# TG 64:4

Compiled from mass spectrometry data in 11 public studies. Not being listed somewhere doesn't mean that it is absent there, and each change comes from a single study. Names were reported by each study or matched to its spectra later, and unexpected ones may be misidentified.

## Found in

• blood plasma (Homo sapiens)  2 studies
• K562 cells (Homo sapiens)  1 study
• blood serum (Homo sapiens)  1 study
• Hep3B cells (Homo sapiens)  1 study
• lung airways (Mus musculus)  1 study
• heart (Mus musculus)  1 study
• inguinal adipose tissue (Mus musculus)  1 study
• perigonadal adipose tissue (Mus musculus)  1 study
• blood serum (Rattus norvegicus)  1 study
• blood plasma (Rattus norvegicus)  1 study

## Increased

• GLA-rich borage oil meal vs control fat meal, both at 2 h [blood plasma of healthy adults in a meal-challenge crossover study]: 7.4x (n=20)
• GLA-rich borage oil meal vs control fat meal, both at 4 h [blood plasma of healthy adults in a meal-challenge crossover study]: 5.7x (n=20)
• 2 h after GLA-rich meal vs fasting baseline [blood plasma of healthy adults in a meal-challenge crossover study]: 8.9x (n=22)
• 2 h after GLA-rich borage oil meal vs before the meal [blood plasma of healthy adults]: 1.8x (n=22)
• 4 h after GLA-rich borage oil meal vs before the meal [blood plasma of healthy adults]: 1.7x (n=22)
• 2 h vs 0 h after gamma-linolenic acid fat meal [blood plasma of healthy adults]: 5.1x (n=22)
• 4 h vs 0 h after gamma-linolenic acid fat meal [blood plasma of healthy adults]: 3.9x (n=22)
• gamma-linolenic acid fat meal vs control fat meal, 2 h after the meal [blood plasma of healthy adults]: 4.1x (n=20)
• gamma-linolenic acid fat meal vs control fat meal, 4 h after the meal [blood plasma of healthy adults]: 3.3x (n=20)
• 2 h vs 0 h after gamma-linolenic acid fat meal [blood plasma of healthy adult humans]: 11x (n=22)
• gamma-linolenic acid fat meal vs control fat meal, at 2 h [blood plasma of healthy adult humans]: 21x (n=20)
• GLA-rich borage oil meal vs control fat meal, 2 h after the meal [blood plasma of healthy adults]: 17x (n=20)
• GLA-rich borage oil meal vs control fat meal, 4 h after the meal [blood plasma of healthy adults]: 13x (n=20)
• 2 h after GLA-rich borage oil meal vs before the meal [blood plasma of healthy adults]: 25x (n=22)
• 4 h after GLA-rich borage oil meal vs before the meal [blood plasma of healthy adults]: 17x (n=22)
• gamma-linolenic acid (borage oil) meal vs control fat meal, both at 2 h [blood plasma of healthy adults]: quantified only in GLA fat 2 h (n=20)
• after meal vs before meal, control low-fat diet [blood plasma of rats fed a low-fat control diet]: 2.5x (n=10)
• after meal vs before meal, high-fat diet [blood plasma of rats fed a high-fat diet]: 1.9x (n=10)
• oleic acid (24 h) vs basal medium, in wild-type PNPLA3 cells [human Hep3B cells expressing wild-type PNPLA3]: 3.6x (n=12)
• 1000 nM methotrexate (24 h) vs vehicle [human K562 cells]: 4.1x (n=10)

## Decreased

• lauric acid-rich diet vs normal chow, both with vehicle [plasma of female mice with experimental autoimmune encephalomyelitis]: 3.2x (n=9)
• high-fat diet vs low-fat control diet, after meal [blood plasma of rats fed a high-fat diet vs blood plasma of rats fed a low-fat control diet]: 1.9x (n=10)
• repeated closed-head impacts vs sham, 4 h after [serum of adult male and female Sprague-Dawley rats]: 4.7x (n=11)
• house dust mite sensitization vs saline, filtered air [microdissected lung airways of adult male BALB/c mice]: 1.6x (n=8)